**LOC100275372 – Hydroxyproline-rich glycoprotein family protein in Zea mays**

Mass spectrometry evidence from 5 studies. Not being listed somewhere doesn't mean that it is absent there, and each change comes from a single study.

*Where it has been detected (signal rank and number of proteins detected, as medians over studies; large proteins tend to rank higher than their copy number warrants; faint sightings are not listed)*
root (Zea mays with Herbaspirillum seropedicae): no. 130 of 1000 (1 study)
root: no. 200 of 1600 (2 studies)
leaf: no. 480 of 1600 (2 studies, 110 to 850)

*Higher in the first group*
PEG osmotic stress vs control in tolerant line [leaves of popcorn maize seedlings of the osmotic-tolerant inbred line 1824-2]: 2.3× (n=3)
PEG osmotic stress vs control in sensitive line [leaves of popcorn maize seedlings of the osmotic-sensitive inbred line 1877-3]: 10× (n=3)

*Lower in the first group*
low nitrogen (10% N) vs high nitrogen (100% N) [roots of popcorn inbred line P2 (high nitrogen use efficiency) at V6 stage]: 1.6× (n=3)
low nitrogen (10% N) vs high nitrogen (100% N) [roots of popcorn inbred line L80 (low nitrogen use efficiency) at V6 stage]: 2.8× (n=3)